# PROCR (Endothelial protein C receptor), Bos taurus

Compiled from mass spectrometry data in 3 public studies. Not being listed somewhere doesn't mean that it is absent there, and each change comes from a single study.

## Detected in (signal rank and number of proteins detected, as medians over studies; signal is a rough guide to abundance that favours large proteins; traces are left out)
  rumen epithelium | rank 1900 of 3000 (1 study)
  granulosa cells | rank 2400 of 4100 (1 study)

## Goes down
  heat inactivation after EV depletion vs no heat inactivation [small extracellular vesicles isolated by ultracentrifugation from foetal bovine serum]: 2.7-fold (n=3)
  heat inactivation after EV depletion vs heat inactivation before EV depletion [small extracellular vesicles isolated by ultracentrifugation from foetal bovine serum]: 3.3-fold (n=3)